Title: Arabidopsis thaliana CP31B (RNA-binding protein CP31B, chloroplastic)

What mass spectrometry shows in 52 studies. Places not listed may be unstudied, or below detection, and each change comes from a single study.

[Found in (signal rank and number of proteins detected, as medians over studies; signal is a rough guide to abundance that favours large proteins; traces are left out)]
- shoot; #570 of 4100 (6 studies, 310 to 1100)
- rosette; #780 of 3800 (3 studies, 420 to 1100)
- leaf; #700 of 2500 (13 studies, middle half 640 to 1000)
- seedling (Arabidopsis thaliana with Actinacidiphila cocklensis); #680 of 2400 (1 study)
- seed; #1200 of 7800 (1 study)
- dry seed; #760 of 2800 (1 study)
- seedling; #980 of 3800 (18 studies, middle half 740 to 1400)
- seedling (Arabidopsis thaliana with Actinacidiphila bryophytorum); #860 of 2400 (1 study)
- whole plant; #1500 of 4600 (5 studies, 1300 to 2500)
- leaf epidermis (Arabidopsis thaliana with Fusarium graminearum); #1600 of 3600 (1 study)
- root; #2500 of 7600 (3 studies, 2000 to 2800)
- leaf epidermis; #1800 of 3700 (1 study)
- cell suspension culture; #2800 of 4800 (1 study)

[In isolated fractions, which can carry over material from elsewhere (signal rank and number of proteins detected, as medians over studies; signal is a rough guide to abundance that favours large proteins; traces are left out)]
- hypocotyl, cytosol; #490 of 1700 (1 study)
- seed, monosomes; #1200 of 6300 (1 study)

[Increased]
- whole seedlings of Arabidopsis thaliana Col-0 grown 3 days in the dark; 24 h white light vs 0 h (etiolated): 2x (n=3)
- whole seedlings of Arabidopsis thaliana Col-0 grown 3 days in the dark; 48 h white light vs 0 h (etiolated): 2.8x (n=3)
- whole seedlings of Arabidopsis thaliana Col-0 grown 3 days in the dark; 72 h white light vs 0 h (etiolated): 3.2x (n=3)
- whole seedlings of Arabidopsis thaliana Col-0 grown 3 days in the dark; 96 h white light vs 0 h (etiolated): 3.2x (n=3)

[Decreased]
- leaves of 5-week-old Arabidopsis thaliana Col-0 plants; 8 h high light vs normal light: 2.2x (n=4)
- seeds of Arabidopsis thaliana accession Cvi-0 vs seeds of Arabidopsis thaliana accession Col-0; Cvi-0 vs Col-0, freshly harvested seeds, monosomal fraction: 13x (n=3)
- seeds of Arabidopsis thaliana accession Cvi-0 vs seeds of Arabidopsis thaliana accession Col-0; Cvi-0 vs Col-0, imbibed seeds, monosomal fraction: 3.7x (n=3)

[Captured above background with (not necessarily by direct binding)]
- oligo(dT) RNA interactome capture pull-downs from leaves of mature Arabidopsis thaliana Col-0 plants; UV crosslinked vs non-crosslinked oligo(dT) capture: 120x (n=4)
- pull-downs with beads from nucleoplasmic protein extract of Arabidopsis thaliana; AtGRP7 RNA-bait pull-down vs empty beads: 5.1x (n=4)
- AtGRP7 RNA-bait pull-downs from nuclear protein extract of Arabidopsis thaliana seedlings vs empty-bead pull-downs from nuclear protein extract of Arabidopsis thaliana seedlings; AtGRP7 RNA bait pull-down vs empty beads: quantified only in AtGRP7 RNA bait (n=4)